13,14-dihydro-15-keto-PGF2alpha

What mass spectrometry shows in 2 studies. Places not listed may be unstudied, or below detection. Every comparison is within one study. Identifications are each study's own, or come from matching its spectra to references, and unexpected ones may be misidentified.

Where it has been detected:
  blood plasma (Homo sapiens) — 2 studies
  liver (Homo sapiens) — 1 study
  urine (Homo sapiens) — 1 study